mrps-11 (Mitochondrial Ribosomal Protein, Small), Caenorhabditis elegans

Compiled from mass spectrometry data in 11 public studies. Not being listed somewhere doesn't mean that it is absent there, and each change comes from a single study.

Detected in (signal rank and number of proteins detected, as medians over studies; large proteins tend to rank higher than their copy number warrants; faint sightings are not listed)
gonad | rank 1300 of 2500 (1 study)
whole body | rank 2000 of 5100 (4 studies, 1400 to 2700)
whole animal | rank 2000 of 4700 (2 studies, 1900 to 2100)
whole organism | rank 2300 of 5200 (2 studies, 1600 to 3000)
larva | rank 2000 of 3300 (1 study)

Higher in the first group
insoluble fraction of lysate from non-synchronized hsp-17 deletion Caenorhabditis elegans heated at 37 °C; added Hsp16.2 vs no added chaperone: 2.7× (n=4)

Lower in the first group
soluble fraction of lysate from non-synchronized hsp-17 deletion Caenorhabditis elegans heated at 37 °C; added Hsp17 vs no added chaperone: 2× (n=4)
insoluble fraction of lysate from non-synchronized hsp-17 deletion Caenorhabditis elegans heated at 37 °C; added Sip1 vs no added chaperone: 2× (n=4)
whole adult C. elegans worms; day 5 vs day 1 of adulthood, wild type: 1.6× (n=4)
whole adult C. elegans worms; day 15 vs day 1 of adulthood, wild type: 1.7× (n=4)

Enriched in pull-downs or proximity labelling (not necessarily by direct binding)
oligo(dT) pull-downs from young adult vhl-1(ok161) mutant Caenorhabditis elegans worms; UV-crosslinked vs non-crosslinked oligo(dT) capture, vhl-1(ok161) mutant: 53× (n=2)

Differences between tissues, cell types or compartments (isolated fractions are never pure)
Caenorhabditis elegans; gonad vs intestine, single-worm tissue: 2× higher (n=6)